XP_017275439.1 – phosphoglycerate kinase 1, Kryptolebias marmoratus

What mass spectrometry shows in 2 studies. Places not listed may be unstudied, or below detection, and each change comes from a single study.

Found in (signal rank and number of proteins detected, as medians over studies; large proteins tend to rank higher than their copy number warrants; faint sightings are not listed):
- forebrain | no. 24 of 1200 (1 study)
- brain | no. 27 of 810 (1 study)
- liver | no. 42 of 800 (1 study)
- gonad | no. 240 of 370 (1 study)